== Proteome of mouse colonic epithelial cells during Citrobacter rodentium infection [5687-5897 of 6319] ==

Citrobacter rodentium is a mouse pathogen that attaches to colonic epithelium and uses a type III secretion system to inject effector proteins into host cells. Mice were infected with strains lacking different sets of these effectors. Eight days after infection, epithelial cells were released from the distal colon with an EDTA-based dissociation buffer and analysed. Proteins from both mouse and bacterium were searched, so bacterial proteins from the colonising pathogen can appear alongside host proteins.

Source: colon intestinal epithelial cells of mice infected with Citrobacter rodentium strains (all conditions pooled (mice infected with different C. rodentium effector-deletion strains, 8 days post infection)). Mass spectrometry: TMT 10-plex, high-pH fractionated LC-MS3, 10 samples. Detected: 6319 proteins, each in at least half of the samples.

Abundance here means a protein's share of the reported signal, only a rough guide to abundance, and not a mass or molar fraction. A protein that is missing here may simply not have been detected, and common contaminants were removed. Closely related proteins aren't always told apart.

Polr2h, DNA-directed RNA polymerases I, II, and III subunit RPABC3 from Mus musculus [11 ppm]
Slc6a8, Sodium- and chloride-dependent creatine transporter 1 from Mus musculus [11 ppm]
Thumpd3, tRNA (guanine(6)-N(2))-methyltransferase THUMP3 from Mus musculus [11 ppm]
Iqsec1, IQ motif and SEC7 domain-containing protein 1 from Mus musculus [11 ppm]
Supt20h, Transcription factor SPT20 homolog from Mus musculus [11 ppm]
Ppip5k2, Inositol hexakisphosphate and diphosphoinositol-pentakisphosphate kinase 2 from Mus musculus [11 ppm]
Agfg2, Arf-GAP domain and FG repeat-containing protein 2 from Mus musculus [11 ppm]
Snrnp48, U11/U12 small nuclear ribonucleoprotein 48 kDa protein from Mus musculus [11 ppm]
Mif4gd, MIF4G domain-containing protein from Mus musculus [11 ppm]
surA, Chaperone SurA from Citrobacter rodentium [11 ppm]
Noxo1, NADPH oxidase organizer 1 from Mus musculus [11 ppm]
Prim1, DNA primase small subunit from Mus musculus [11 ppm]
Ube2h, Ubiquitin-conjugating enzyme E2 H from Mus musculus [11 ppm]
zwf, Glucose-6-phosphate 1-dehydrogenase from Citrobacter rodentium [11 ppm]
Med20, Mediator of RNA polymerase II transcription subunit 20 from Mus musculus [11 ppm]
Ttc19, Tetratricopeptide repeat protein 19, mitochondrial from Mus musculus [11 ppm]
Ihh, Indian hedgehog protein from Mus musculus [11 ppm]
Cep164, Centrosomal protein of 164 kDa from Mus musculus [11 ppm]
Dym, Dymeclin from Mus musculus [11 ppm]
Mfsd2a, Sodium-dependent lysophosphatidylcholine symporter 1 from Mus musculus [11 ppm]
Zrsr2, U2 small nuclear ribonucleoprotein auxiliary factor 35 kDa subunit-related protein 2 from Mus musculus [11 ppm]
Ext2, Exostosin-2 from Mus musculus [11 ppm]
Tp53rkb, EKC/KEOPS complex subunit Tp53rkb from Mus musculus [11 ppm]
Npat, Protein NPAT from Mus musculus [11 ppm]
ROD_01681, UPF0325 protein ROD_01681 from Citrobacter rodentium [11 ppm]
Dbr1, Lariat debranching enzyme from Mus musculus [11 ppm]
ROD_14161, Glutaredoxin from Citrobacter rodentium [11 ppm]
Ddc, Aromatic-L-amino-acid decarboxylase from Mus musculus [11 ppm]
dapA, 4-hydroxy-tetrahydrodipicolinate synthase from Citrobacter rodentium [11 ppm]
Fbxo22, F-box only protein 22 from Mus musculus [11 ppm]
Bloc1s4, Biogenesis of lysosome-related organelles complex 1 subunit 4 from Mus musculus [11 ppm]
Rab3ip, Rab-3A-interacting protein from Mus musculus [11 ppm]
ROD_19941, Putative prophage lipoprotein from Citrobacter rodentium [11 ppm]
Vangl1, Vang-like protein 1 from Mus musculus [11 ppm]
Blzf1, Golgin-45 from Mus musculus [11 ppm]
Urm1, Ubiquitin-related modifier 1 from Mus musculus [11 ppm]
Atxn7l3b, Ataxin-7-like protein 3B from Mus musculus [11 ppm]
ROD_10721, Putative exported protein from Citrobacter rodentium [11 ppm]
ihfB, Integration host factor subunit beta from Citrobacter rodentium [11 ppm]
Med30, Mediator of RNA polymerase II transcription subunit 30 from Mus musculus [11 ppm]
Nup42, Nucleoporin NUP42 from Mus musculus [11 ppm]
Tpbg, Trophoblast glycoprotein from Mus musculus [11 ppm]
Tspyl1, Testis-specific Y-encoded-like protein 1 from Mus musculus [11 ppm]
Alg1, Chitobiosyldiphosphodolichol beta-mannosyltransferase from Mus musculus [11 ppm]
Becn1, Beclin-1 from Mus musculus [11 ppm]
ppiB, Peptidyl-prolyl cis-trans isomerase from Citrobacter rodentium [11 ppm]
Uxt, Protein UXT from Mus musculus [11 ppm]
Gramd1c, Protein Aster-C from Mus musculus [11 ppm]
Uck1, Uridine-cytidine kinase 1 from Mus musculus [11 ppm]
Pcsk5, Proprotein convertase subtilisin/kexin type 5 from Mus musculus [11 ppm]
Rpap2, Putative RNA polymerase II subunit B1 CTD phosphatase Rpap2 from Mus musculus [11 ppm]
Perp, p53 apoptosis effector related to PMP-22 from Mus musculus [11 ppm]
Qtrt2, Queuine tRNA-ribosyltransferase accessory subunit 2 from Mus musculus [11 ppm]
Hycc1, Hyccin from Mus musculus [11 ppm]
Ckmt2, Creatine kinase S-type, mitochondrial from Mus musculus [11 ppm]
Mbip, MAP3K12-binding inhibitory protein 1 from Mus musculus [11 ppm]
Ppp1r12c, Protein phosphatase 1 regulatory subunit 12C from Mus musculus [11 ppm]
Aurkaip1, Small ribosomal subunit protein mS38 from Mus musculus [11 ppm]
Wrap53, Telomerase Cajal body protein 1 from Mus musculus [11 ppm]
Kdm5b, Lysine-specific demethylase 5B from Mus musculus [11 ppm]
Vps26c, Vacuolar protein sorting-associated protein 26C from Mus musculus [11 ppm]
rnr, Ribonuclease R from Citrobacter rodentium [10 ppm]
Aqp1, Aquaporin-1 from Mus musculus [10 ppm]
Ipmk, Inositol polyphosphate multikinase from Mus musculus [10 ppm]
artI, Arginine ABC transporter, substrate-binding protein from Citrobacter rodentium [10 ppm]
Rptor, Regulatory-associated protein of mTOR from Mus musculus [10 ppm]
Zc3h8, Zinc finger CCCH domain-containing protein 8 from Mus musculus [10 ppm]
Dennd1b, DENN domain-containing protein 1B from Mus musculus [10 ppm]
Zfand6, AN1-type zinc finger protein 6 from Mus musculus [10 ppm]
Rnf149, E3 ubiquitin-protein ligase RNF149 from Mus musculus [10 ppm]
Serping1, Plasma protease C1 inhibitor from Mus musculus [10 ppm]
Emsy, BRCA2-interacting transcriptional repressor EMSY from Mus musculus [10 ppm]
Ssu72, RNA polymerase II subunit A C-terminal domain phosphatase SSU72 from Mus musculus [10 ppm]
Qrich1, Transcriptional regulator QRICH1 from Mus musculus [10 ppm]
Hmg20b, SWI/SNF-related matrix-associated actin-dependent regulator of chromatin subfamily E member 1-related from Mus musculus [10 ppm]
Naa38, N-alpha-acetyltransferase 38, NatC auxiliary subunit from Mus musculus [10 ppm]
Usp12, Ubiquitin carboxyl-terminal hydrolase 12 from Mus musculus [10 ppm]
Abraxas2, BRISC complex subunit Abraxas 2 from Mus musculus [10 ppm]
Txnip, Thioredoxin-interacting protein from Mus musculus [10 ppm]
Cdca7l, Cell division cycle-associated 7-like protein from Mus musculus [10 ppm]
Cyp2f2, Cytochrome P450 2F2 from Mus musculus [10 ppm]
Plekhm1, Pleckstrin homology domain-containing family M member 1 from Mus musculus [10 ppm]
Acot4, Peroxisomal succinyl-coenzyme A thioesterase from Mus musculus [10 ppm]
Lpar1, Lysophosphatidic acid receptor 1 from Mus musculus [10 ppm]
Lama2, Laminin subunit alpha-2 from Mus musculus [10 ppm]
Kif1b, Kinesin-like protein KIF1B from Mus musculus [10 ppm]
Atp2b4, Plasma membrane calcium-transporting ATPase 4 from Mus musculus [10 ppm]
Abhd5, 1-acylglycerol-3-phosphate O-acyltransferase ABHD5 from Mus musculus [10 ppm]
ilvA, L-threonine dehydratase from Citrobacter rodentium [10 ppm]
Cenpq, Centromere protein Q from Mus musculus [10 ppm]
Klhdc4, Kelch domain-containing protein 4 from Mus musculus [10 ppm]
rpsU, 30S ribosomal protein S21 from Citrobacter rodentium [10 ppm]
Mterf3, Transcription termination factor 3, mitochondrial from Mus musculus [10 ppm]
Map3k4, Mitogen-activated protein kinase kinase kinase 4 from Mus musculus [10 ppm]
Ranbp3, Ran-binding protein 3 from Mus musculus [10 ppm]
Ipo9, Importin-9 from Mus musculus [10 ppm]
ROD_11151, UPF0312 protein ROD_11151 from Citrobacter rodentium [10 ppm]
Lurap1l, Leucine rich adaptor protein 1-like from Mus musculus [10 ppm]
Kdm2b, Lysine-specific demethylase 2B from Mus musculus [10 ppm]
Wdr70, WD repeat-containing protein 70 from Mus musculus [10 ppm]
Ssh3, Protein phosphatase Slingshot homolog 3 from Mus musculus [10 ppm]
Tet3, Methylcytosine dioxygenase TET3 from Mus musculus [10 ppm]
Pla2g4c, Cytosolic phospholipase A2 gamma from Mus musculus [10 ppm]
Cfl2, Cofilin-2 from Mus musculus [10 ppm]
pgi, Glucose-6-phosphate isomerase from Citrobacter rodentium [10 ppm]
mreB, Rod shape-determining protein from Citrobacter rodentium [10 ppm]
hslU, ATP-dependent protease ATPase subunit HslU from Citrobacter rodentium [10 ppm]
Taf10, Transcription initiation factor TFIID subunit 10 from Mus musculus [10 ppm]
ROD_05471, Thioredoxin-like protein from Citrobacter rodentium [10 ppm]
cysS, Cysteine--tRNA ligase from Citrobacter rodentium [10 ppm]
Sparcl1, SPARC-like protein 1 from Mus musculus [10 ppm]
Prkag2, 5'-AMP-activated protein kinase subunit gamma-2 from Mus musculus [10 ppm]
Med13l, Mediator of RNA polymerase II transcription subunit 13-like from Mus musculus [10 ppm]
Pck1, Phosphoenolpyruvate carboxykinase, cytosolic [GTP] from Mus musculus [10 ppm]
suhB, Inositol-1-monophosphatase from Citrobacter rodentium [10 ppm]
Hs6st1, Heparan-sulfate 6-O-sulfotransferase 1 from Mus musculus [9.9 ppm]
ROD_14501, Putative exported protein from Citrobacter rodentium [9.9 ppm]
Bnip3, BCL2/adenovirus E1B 19 kDa protein-interacting protein 3 from Mus musculus [9.9 ppm]
Mlf2, Myeloid leukemia factor 2 from Mus musculus [9.9 ppm]
Clec2h, C-type lectin domain family 2 member H from Mus musculus [9.9 ppm]
asnB, Asparagine synthetase B [glutamine-hydrolyzing] from Citrobacter rodentium [9.9 ppm]
Optn, Optineurin from Mus musculus [9.9 ppm]
ndk, Nucleoside diphosphate kinase from Citrobacter rodentium [9.9 ppm]
Sardh, Sarcosine dehydrogenase, mitochondrial from Mus musculus [9.9 ppm]
Mapkapk2, MAP kinase-activated protein kinase 2 from Mus musculus [9.9 ppm]
Slc38a7, Sodium-coupled neutral amino acid transporter 7 from Mus musculus [9.8 ppm]
Rimoc1, RAB7A-interacting MON1-CCZ1 complex subunit 1 from Mus musculus [9.8 ppm]
gntY, Fe/S biogenesis protein NfuA from Citrobacter rodentium [9.8 ppm]
Tnip1, TNFAIP3-interacting protein 1 from Mus musculus [9.8 ppm]
Trmt1, tRNA (guanine(26)-N(2))-dimethyltransferase from Mus musculus [9.8 ppm]
mgtA, Mg(2+) transport ATPase, P-type from Citrobacter rodentium [9.8 ppm]
Vmp1, Vacuole membrane protein 1 from Mus musculus [9.8 ppm]
Kcnq1, Potassium voltage-gated channel subfamily KQT member 1 from Mus musculus [9.8 ppm]
fklB, Peptidyl-prolyl cis-trans isomerase from Citrobacter rodentium [9.7 ppm]
Fnbp1, Formin-binding protein 1 from Mus musculus [9.7 ppm]
Plxna1, Plexin-A1 from Mus musculus [9.7 ppm]
Dcbld1, Discoidin, CUB and LCCL domain-containing protein 1 from Mus musculus [9.7 ppm]
Pdcd7, Programmed cell death protein 7 from Mus musculus [9.7 ppm]
Cdk19, Cyclin-dependent kinase 19 from Mus musculus [9.7 ppm]
Mcf2l, Guanine nucleotide exchange factor DBS from Mus musculus [9.7 ppm]
Lcor, Ligand-dependent corepressor from Mus musculus [9.7 ppm]
Gc, Vitamin D-binding protein from Mus musculus [9.7 ppm]
Klhdc7a, Kelch domain-containing protein 7A from Mus musculus [9.7 ppm]
Ube2c, Ubiquitin-conjugating enzyme E2 C from Mus musculus [9.6 ppm]
Osbpl5, Oxysterol-binding protein-related protein 5 from Mus musculus [9.6 ppm]
asd, Aspartate-semialdehyde dehydrogenase from Citrobacter rodentium [9.6 ppm]
serS, Serine--tRNA ligase from Citrobacter rodentium [9.6 ppm]
Zfp36l2, mRNA decay activator protein ZFP36L2 from Mus musculus [9.6 ppm]
Pdcd2, Programmed cell death protein 2 from Mus musculus [9.6 ppm]
artJ, Arginine ABC transporter, substrate-binding protein from Citrobacter rodentium [9.5 ppm]
ileS, Isoleucine--tRNA ligase from Citrobacter rodentium [9.5 ppm]
Zfp36l1, mRNA decay activator protein ZFP36L1 from Mus musculus [9.5 ppm]
Custos, Protein CUSTOS from Mus musculus [9.5 ppm]
Ccdc97, Coiled-coil domain-containing protein 97 from Mus musculus [9.5 ppm]
C1qb, Complement C1q subcomponent subunit B from Mus musculus [9.5 ppm]
ROD_47901, Putative exported protein from Citrobacter rodentium [9.5 ppm]
Rlim, E3 ubiquitin-protein ligase RLIM from Mus musculus [9.5 ppm]
Spg11, Spatacsin from Mus musculus [9.5 ppm]
engD, Ribosome-binding ATPase YchF from Citrobacter rodentium [9.4 ppm]
rpmB, 50S ribosomal protein L28 from Citrobacter rodentium [9.4 ppm, found in 9 of 10]
Hpf1, Histone PARylation factor 1 from Mus musculus [9.4 ppm]
Hook3, Protein Hook homolog 3 from Mus musculus [9.4 ppm]
Tmc6, Transmembrane channel-like protein 6 from Mus musculus [9.4 ppm]
Vsig1, V-set and immunoglobulin domain-containing protein 1 from Mus musculus [9.4 ppm]
Ovol2, Transcription factor Ovo-like 2 from Mus musculus [9.4 ppm]
Phf23, PHD finger protein 23 from Mus musculus [9.4 ppm]
uspA, Universal stress protein from Citrobacter rodentium [9.4 ppm]
Itih1, Inter-alpha-trypsin inhibitor heavy chain H1 from Mus musculus [9.3 ppm]
potF, Putrescine-binding periplasmic protein from Citrobacter rodentium [9.3 ppm]
valS, Valine--tRNA ligase from Citrobacter rodentium [9.3 ppm]
Kansl1, KAT8 regulatory NSL complex subunit 1 from Mus musculus [9.3 ppm]
Ankrd54, Ankyrin repeat domain-containing protein 54 from Mus musculus [9.3 ppm]
sodB, Superoxide dismutase from Citrobacter rodentium [9.2 ppm]
Ptprd, Receptor-type tyrosine-protein phosphatase delta from Mus musculus [9.2 ppm]
prs, Ribose-phosphate pyrophosphokinase from Citrobacter rodentium [9.2 ppm]
Bcl7b, B-cell CLL/lymphoma 7 protein family member B from Mus musculus [9.2 ppm]
Bcar1, Breast cancer anti-estrogen resistance protein 1 from Mus musculus [9.2 ppm]
Tmem219, Insulin-like growth factor-binding protein 3 receptor from Mus musculus [9.2 ppm]
Rbm12b2, RNA-binding protein 12B-B from Mus musculus [9.2 ppm]
Entpd8, Ectonucleoside triphosphate diphosphohydrolase 8 from Mus musculus [9.2 ppm]
Gon4l, GON-4-like protein from Mus musculus [9.2 ppm]
Chic2, Cysteine-rich hydrophobic domain-containing protein 2 from Mus musculus [9.2 ppm]
Gatd1, Glutamine amidotransferase-like class 1 domain-containing protein 1 from Mus musculus [9.2 ppm]
Polr3e, DNA-directed RNA polymerase III subunit RPC5 from Mus musculus [9.2 ppm]
Zscan21, Zinc finger and SCAN domain-containing protein 21 from Mus musculus [9.2 ppm]
F2rl1, Proteinase-activated receptor 2 from Mus musculus [9.1 ppm]
Dennd11, DENN domain-containing protein 11 from Mus musculus [9.1 ppm]
Nudt6, Nucleoside diphosphate-linked moiety X motif 6 from Mus musculus [9.1 ppm]
Cenpt, Centromere protein T from Mus musculus [9.1 ppm]
argT, Lysine-arginine-ornithine-binding periplasmic protein from Citrobacter rodentium [9.1 ppm]
Tmem171, Transmembrane protein 171 from Mus musculus [9.1 ppm]
Btnl1, Butyrophilin-like protein 1 from Mus musculus [9.1 ppm]
Arel1, Apoptosis-resistant E3 ubiquitin protein ligase 1 from Mus musculus [9 ppm]
galF, UTP-glucose-1-phosphate uridylyltransferase from Citrobacter rodentium [9 ppm]
Tmem104, Transmembrane protein 104 from Mus musculus [9 ppm]
Alg13, UDP-N-acetylglucosamine transferase subunit ALG13 from Mus musculus [9 ppm]
gst, Glutathione S-transferase from Citrobacter rodentium [9 ppm]
Ring1, E3 ubiquitin-protein ligase RING1 from Mus musculus [9 ppm]
Tubgcp2, Gamma-tubulin complex component 2 from Mus musculus [9 ppm]
Smg6, Telomerase-binding protein EST1A from Mus musculus [8.9 ppm]
Ate1, Arginyl-tRNA--protein transferase 1 from Mus musculus [8.9 ppm]
gltX, Glutamate--tRNA ligase from Citrobacter rodentium [8.9 ppm]
Arb2a, Cotranscriptional regulator ARB2A from Mus musculus [8.9 ppm]
pheT, Phenylalanine--tRNA ligase beta subunit from Citrobacter rodentium [8.9 ppm]
modA, Molybdate ABC transporter, substrate-binding protein from Citrobacter rodentium [8.9 ppm]
Junb, Transcription factor JunB from Mus musculus [8.9 ppm]
Cracr2a, EF-hand calcium-binding domain-containing protein 4B from Mus musculus [8.9 ppm]
pykF, Pyruvate kinase from Citrobacter rodentium [8.9 ppm]
Bloc1s1, Biogenesis of lysosome-related organelles complex 1 subunit 1 from Mus musculus [8.8 ppm]
Them6, Protein THEM6 from Mus musculus [8.8 ppm]
Rnf186, E3 ubiquitin-protein ligase RNF186 from Mus musculus [8.8 ppm]